**CALB2, Calretinin, Gallus gallus [P07090]**

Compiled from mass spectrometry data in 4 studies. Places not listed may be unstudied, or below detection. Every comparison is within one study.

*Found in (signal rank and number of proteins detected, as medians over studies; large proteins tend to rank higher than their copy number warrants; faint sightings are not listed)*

* brain  rank 610 of 6300 (1 study)
* blood plasma  rank 430 of 660 (1 study)

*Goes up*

* day 15 vs day 1 of chondrogenic culture, in chondrogenic micromass cultures from chicken embryonic limb bud chondroprogenitor cells: quantified only in Day 15 (n=3)
* day 6 vs day 1 of chondrogenic culture, in chondrogenic micromass cultures from chicken embryonic limb bud chondroprogenitor cells: quantified only in Day 6 (n=3)

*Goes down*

* IBDV infection (8 h) vs mock, in SILAC-labelled chicken DF-1 fibroblast cells: 2.4-fold (n=2)